**Cavin3 – Caveolae-associated protein 3, Mus musculus**

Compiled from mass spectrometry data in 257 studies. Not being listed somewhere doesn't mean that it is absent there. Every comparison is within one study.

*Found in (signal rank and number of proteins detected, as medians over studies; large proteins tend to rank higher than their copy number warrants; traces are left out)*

- visceral adipose tissue	#26 of 6300 (2 studies, 17 to 36)
- gonadal white adipocytes	#53 of 7600 (1 study)
- subcutaneous adipose tissue	#52 of 6200 (2 studies, 42 to 62)
- epididymal white adipose tissue	#170 of 4800 (5 studies, 50 to 480)
- superior mesenteric artery	#130 of 2400 (1 study)
- gonadal white adipose tissue	#86 of 1000 (1 study)
- aorta	#200 of 2800 (6 studies, 68 to 400)
- aortic root	#230 of 2400 (1 study)
- tendon	#310 of 3600 (1 study)
- aortic arch	#220 of 1700 (3 studies, 100 to 470)
- gonadal adipose tissue	#430 of 6400 (1 study)
- subcutaneous white adipose tissue	#490 of 6100 (3 studies, 250 to 790)
- heart endothelial cells	#190 of 820 (1 study)
- skeletal muscle endothelial cells	#200 of 810 (1 study)
- bEnd.3 cells	#550 of 5300 (2 studies, 420 to 690)
- sciatic nerve	#570 of 5500 (6 studies, 210 to 1000)
- carotid artery	#140 of 300 (1 study)
- thoracic aorta	#520 of 4400 (2 studies, 350 to 690)
- paw skin	#670 of 6900 (2 studies, 540 to 800)
- circle of Willis	#530 of 4000 (1 study)
- distal colon	#660 of 6000 (1 study)
- adipose tissue	#730 of 6500 (1 study)
- cecal submucosal edema	#430 of 2100 (1 study)
- large intestine	#930 of 7300 (1 study)
- proximal colon	#880 of 5900 (1 study)
- peripheral nerve	#620 of 2900 (1 study)
- brain endothelial cells	#700 of 3700 (6 studies, 410 to 1400)
- muscle-tendon junction	#700 of 3400 (1 study)
- mammary xenograft tumor (Homo sapiens with Mus musculus)	#1100 of 8100 (1 study)
- stomach	#1100 of 7700 (3 studies, 700 to 1100)
- dorsal root ganglion	#1100 of 7900 (3 studies, 880 to 1200)
- MC3T3 cells	#280 of 480 (1 study)
- cecum	#830 of 4200 (1 study)
- 3T3-L1 adipocytes	#710 of 3000 (1 study)
- intestine	#1200 of 7600 (3 studies, 940 to 2500)
- Renca cells	#420 of 920 (1 study)
- colon	#790 of 3300 (12 studies, middle half 700 to 1100)
- cerebral microvessels	#670 of 2300 (1 study)
- seminal vesicle	#330 of 560 (1 study)
- right atrium	#1000 of 5500 (2 studies, 820 to 1300)
- skin	#720 of 2600 (4 studies, 470 to 1500)
- intestinal crypts	#910 of 4100 (1 study)
- left atrium	#1100 of 5300 (2 studies, 1000 to 1100)
- jejunum	#1200 of 6700 (2 studies, 770 to 1700)
- prostate	#850 of 3100 (2 studies, 840 to 850)
- lung	#1200 of 5700 (19 studies, middle half 890 to 1800)
- ileum	#1300 of 6100 (1 study)
- Y1 cells	#950 of 3400 (1 study)
- NIH-3T3 cells	#1200 of 4900 (7 studies, 720 to 2700)
- quadriceps muscle	#1200 of 4700 (2 studies, 730 to 1700)
- brown adipose tissue	#1200 of 4500 (10 studies, middle half 980 to 1500)
- orthotopic ovarian tumor	#550 of 930 (1 study)
- pericytes	#1300 of 5000 (1 study)
- alveolar type 2 cells	#1200 of 3700 (1 study)
- forepaw	#1200 of 3500 (1 study)
- soleus muscle	#1300 of 4500 (6 studies, 690 to 1400)
- fibroblasts	#1700 of 6400 (2 studies, 970 to 2400)
- tibialis anterior muscle	#1000 of 2400 (2 studies, 980 to 1100)
- embryonic fibroblasts	#1800 of 6500 (16 studies, middle half 1200 to 2800)
- ovary	#1900 of 6900 (2 studies, 1500 to 2200)
- heart left ventricle	#1600 of 4700 (2 studies, 1300 to 1800)
- glomerulus	#1800 of 6100 (3 studies, 700 to 2800)
- skeletal muscle	#1400 of 3600 (13 studies, middle half 910 to 1600)
- right ventricle	#1600 of 4900 (3 studies, 1300 to 1700)
- muscle	#1400 of 3500 (2 studies, 720 to 2100)
- diaphragm	#1900 of 6100 (1 study)
- tenocytes	#1900 of 6200 (1 study)
- type II pneumocytes	#980 of 1600 (1 study)
- back skin	#1500 of 3600 (1 study)
- lymph node fibroblastic reticular cells	#1300 of 2800 (1 study)
- calvarial osteoblasts	#1700 of 4800 (1 study)
- left ventricle	#1700 of 4800 (5 studies, 980 to 1900)
- heart	#1600 of 3900 (29 studies, middle half 1300 to 1900)
- small intestine	#2000 of 6000 (2 studies, 1800 to 2300)
- kidney glomerulus	#2500 of 8800 (1 study)
- gastrocnemius muscle	#1500 of 3100 (6 studies, 860 to 2100)
- lung tumor	#2000 of 5000 (2 studies, 1800 to 2100)
- cardiomyocytes	#2100 of 5800 (2 studies, 1400 to 2800)
- podocytes	#1700 of 3500 (1 study)
- triceps brachii muscle	#1300 of 2000 (1 study)
- lung fibroblasts	#2400 of 7100 (1 study)
- skin fibroblasts	#2100 of 5400 (1 study)
- E0771 cells	#2300 of 6000 (1 study)
- lung neutrophils	#1900 of 3800 (1 study)
- MEF cells	#2200 of 5100 (1 study)
- sublingual gland	#1900 of 3900 (1 study)
- hepatoma cells	#2900 of 8600 (1 study)
- forebrain	#2800 of 7600 (1 study)
- rectus femoris muscle	#1700 of 2700 (1 study)
- glomerular endothelial cells	#2100 of 4000 (1 study)
- glomeruli	#3500 of 9700 (1 study)
- colon (Mus musculus with Citrobacter rodentium)	#2400 of 4700 (1 study)
- pancreas	#3100 of 7400 (2 studies, 2900 to 3200)
- heart infarct border zone	#2000 of 2900 (1 study)
- testis	#3300 of 7800 (4 studies, 2900 to 4300)
- nucleus pulposus	#2500 of 4300 (1 study)
- submandibular gland	#2400 of 3900 (1 study)
- ML-1 cells	#3300 of 7000 (1 study)
- thymus	#3600 of 7900 (2 studies, 2900 to 4300)
- colon epithelial cells	#2800 of 4700 (2 studies, 2500 to 3200)
- neuroblastoma tumor	#3900 of 8200 (2 studies, 3700 to 4100)
- spleen	#3800 of 7800 (8 studies, middle half 2700 to 4700)
- pancreatic islets	#3200 of 5500 (1 study)
- C2C12 myotubes	#3200 of 5300 (2 studies, 2300 to 4000)
- microglia	#4200 of 8300 (2 studies, 3700 to 4800)
- LLC cells	#3700 of 5500 (1 study)
- kidney	#4200 of 6800 (9 studies, middle half 4000 to 4500)
- cerebellum	#4400 of 6700 (2 studies, 4300 to 4400)
- cortical astrocytes	#4400 of 6500 (1 study)
- spermatogonia	#4700 of 7300 (1 study)
- brain	#5300 of 8400 (4 studies, 2700 to 5700)
- liver	#5100 of 7800 (6 studies, 1500 to 5600)
- thalamus	#5700 of 8800 (1 study)
- cerebral cortex	#5800 of 8600 (1 study)

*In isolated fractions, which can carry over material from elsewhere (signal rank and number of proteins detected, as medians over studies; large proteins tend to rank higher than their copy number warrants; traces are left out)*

- tail tendon, soluble fraction	#80 of 2600 (1 study)
- gonadal white adipocytes, culture medium	#160 of 6900 (1 study)
- adipocytes, extracellular vesicles	#160 of 1800 (1 study)
- small intestinal epithelial cells, membranes	#360 of 6400 (1 study)
- lung, nuclear extract	#410 of 7400 (1 study)
- tail tendon, high salt/SDS extract	#170 of 1100 (1 study)
- prostate dorsolateral lobe, extracellular matrix	#180 of 1200 (1 study)
- small intestinal epithelial cells, cytosol	#440 of 4900 (1 study)
- E0771 LM2 cells, plasma membrane	#360 of 3300 (1 study)
- brain microvessels, microvascular fragments	#690 of 9100 (1 study)
- mesothelial cells, membranes	#750 of 6000 (1 study)
- mesothelial cells, cytosol	#670 of 4200 (1 study)
- urinary bladder, integral membranes	#490 of 1800 (1 study)
- kidney, nuclear extract	#1100 of 7200 (1 study)
- heart, membranes	#1300 of 4900 (1 study)
- C2C12 cells, nucleus	#1600 of 5800 (1 study)
- bone marrow, cytoplasm	#2000 of 8000 (1 study)

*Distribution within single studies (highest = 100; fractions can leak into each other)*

- left atrium 100, right atrium 84, right ventricle 53, left ventricle 45
- podocytes 100, glomerular endothelial cells 40
- tendon 100, muscle-tendon junction 29, skeletal muscle 22
- kidney 100, brain 60, liver 52
- gonadal adipose tissue 100, subcutaneous white adipose tissue 50, large intestine 39, stomach 31, down to liver 2
- sciatic nerve 100, paw skin 49, dorsal root ganglion 25, dorsal spinal cord 1
- fractions of 4T1 cells: blebbisomes 100, 2800 g pellet 74, large extracellular vesicles 50, small extracellular vesicles 20

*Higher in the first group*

- obese vs lean mice, ultracentrifugation-isolated AdEVs [adipocyte-derived extracellular vesicles from epididymal white adipose tissue of male C57BL/6J mice, isolated by ultracentrifugation]: 2.3× (n=4)
- obese vs lean mice, SEC-isolated AdEVs [adipocyte-derived extracellular vesicles from epididymal white adipose tissue of male C57BL/6J mice, isolated by size-exclusion chromatography]: 2.5× (n=4)
- Compound 27 Elovl1 inhibitor (5 days) vs vehicle [cytoplasmic fraction of bone marrow cells from INR leukemic mice co-cultured with bone marrow endothelial cells]: 2.1× (n=3)
- high-fat diet vs normal chow diet [interscapular brown adipose tissue of mice]: 1.9× (n=4)
- sorafenib vs DMSO [C2C12 mouse myotubes]: 1.6× (n=3)
- Acly shRNA knockdown vs control [mouse C3H10T1/2 cells]: 1.7× (n=3)
- beta-cell Vps41 knockout vs floxed control [pancreatic islets of female mice]: 1.8× (n=3)
- anti-IL-17RA antibody vs vehicle gel, both with imiquimod [back skin of adult mice]: 1.5× (n=6)

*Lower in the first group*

- high-fat diet vs normal chow diet [aorta arch of adult male Ldlr-/- mice]: 1.6× (n=5)
- angiotensin II infusion vs saline [aorta segments of adult male Apoe-/- mice]: 2.6× (n=48)
- angiotensin II infusion vs saline [aorta segments of adult male Ldlr-/- mice]: 2.2× (n=48)
- high-fat diet vs regular chow diet, 6 months [aorta of Ldlr-deficient mice]: 2.1× (n=4)
- smooth muscle Srf knockout vs Cre-negative control [whole aorta of Srf-floxed mice treated with tamoxifen]: 1.6× (n=6)
- unstable plaque vs healthy plaque-free artery [carotid artery and aortic vessel segments of ApoE-/- C57BL/6J mice on a high-fat diet after tandem stenosis surgery]: 2.9× (n=8)
- DSS colitis day 10 vs healthy [decellularized extracellular matrix of colon from mice]: 1.9× (n=5)
- DSS colitis day 38 vs healthy [decellularized extracellular matrix of colon from mice]: 2.1× (n=5)
- day 3 vs day 0 of reprogramming, wild-type [mouse embryonic fibroblasts and early iPSC colonies during reprogramming with Yamanaka factors]: 1.6× (n=3)
- 8 weeks high-fat diet vs 8 weeks regular chow [epididymal visceral white adipose tissue of mice]: 4.7× (n=5)
- 4 weeks high-fat diet then 4 weeks chow vs 8 weeks regular chow [epididymal visceral white adipose tissue of mice]: 7.1× (n=5)
- medium from Atg7 knockout adipocytes vs medium from wild type adipocytes, both on high-fat diet [medium conditioned for 24 h by gonadal white adipose tissue adipocytes from high-fat-diet-fed mice]: 8.6× (n=4)
- heterozygous Chchd10 mutant knock-in vs wild type [heart tissue of mice]: 1.4× (n=4)
- cardiac-specific Cox10 knockout vs wild type [heart of young mice]: 1.3× (n=5)
- 6-AN/Cys@ZIF-8 (24 h) vs untreated [mouse Hepa1-6 hepatoma cells]: 1.5× (n=4)
- APP NL-G-F knock-in vs wild type, 12 months old [CD11b-positive microglia isolated from cerebrum of mice]: 3.2× (n=3)
- valinomycin vs vehicle [mouse NIH-3T3 fibroblasts]: 28× (n=3)
- cycloheximide vs control [mouse NIH/3T3 fibroblasts]: 2× (n=4)
- smooth muscle-specific LRP1 knockout vs wild type [superior mesenteric artery of 14-week-old mice]: 2.8× (n=4)

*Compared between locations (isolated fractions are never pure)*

- brain capillary fraction vs whole brain lysate [Mus musculus]: 3.1× higher (n=4)
- isolated brain endothelial cells vs full brain tissue [Mus musculus]: 290× higher (n=4)
- dorsal spinal cord vs dorsal root ganglia [Mus musculus]: 17× lower (n=6)
- kidney vs brain [Mus musculus]: 1.7× higher (n=2)
- kidney vs liver, ZT4 [Mus musculus nuclear extract]: 9.9× higher (n=3)
- kidney vs liver, ZT7 [Mus musculus nuclear extract]: 6.1× higher (n=3)
- left atrium vs left ventricle [heart tissue of mice]: 2.2× higher (n=3)
- lung vs liver, ZT7 [Mus musculus nuclear extract]: 34× higher (n=3)
- lung vs liver, ZT10 [Mus musculus nuclear extract]: 58× higher (n=3)
- mesangial cells vs endothelial cells [Mus musculus]: quantified only in endothelial (n=5)
- right atrium vs right ventricle [heart tissue of mice]: 1.6× higher (n=3)
- epithelial cell-enriched fraction vs whole jejunum tissue [Mus musculus]: 3.1× lower (n=9)
- tendon vs central muscle [soleus muscle of mice, dissected into parts]: 4.4× higher (n=4)
- tendon vs muscle-tendon junction [soleus muscle of mice, dissected into parts]: 3.7× higher (n=4)

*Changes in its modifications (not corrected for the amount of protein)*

- S165 and/or S166 phosphorylation (Q91VJ2): 6 h of epiblast-like cell induction vs untreated [mouse embryonic stem cells (E14TG2a) differentiated towards epiblast-like cells]: quantified only in 6 h (n=4)
- S165 and/or S166 phosphorylation (Q91VJ2): ErbB2 knock-in with ERRα knockout vs wild type [hearts of 15-week-old male FVB mice]: 1.9× lower (n=5)
- S165 and/or S166 phosphorylation (Q91VJ2): 32 °C vs 37 °C, both in 350 mOsm/l medium [quiescent primary lung fibroblasts from mice, grown to confluence in culture]: 1.4× higher (n=2)
- S4 phosphorylation (Q91VJ2): dexamethasone vs untreated, both insulin-stimulated [mouse 3T3-L1 adipocytes differentiated in culture]: 1.7× higher (n=4)
- S4 phosphorylation (Q91VJ2): dexamethasone vs untreated, both unstimulated [mouse 3T3-L1 adipocytes differentiated in culture]: 1.5× higher (n=4)
- S56 phosphorylation (Q91VJ2): 32 °C vs 37 °C, both in 350 mOsm/l medium [quiescent primary lung fibroblasts from mice, grown to confluence in culture]: 2× lower (n=2)
- S62 phosphorylation (Q91VJ2): dexamethasone vs untreated, both insulin-stimulated [mouse 3T3-L1 adipocytes differentiated in culture]: 3× higher (n=4)
- S62 phosphorylation (Q91VJ2): TNF vs untreated, both insulin-stimulated [mouse 3T3-L1 adipocytes differentiated in culture]: 1.9× higher (n=4)
- S62 phosphorylation (Q91VJ2): antimycin A vs untreated, both insulin-stimulated [mouse 3T3-L1 adipocytes differentiated in culture]: 1.7× higher (n=4)
- S62 phosphorylation (Q91VJ2): dexamethasone vs untreated, both unstimulated [mouse 3T3-L1 adipocytes differentiated in culture]: 3× higher (n=4)
- S62 phosphorylation (Q91VJ2): TNF vs untreated, both unstimulated [mouse 3T3-L1 adipocytes differentiated in culture]: 1.8× higher (n=4)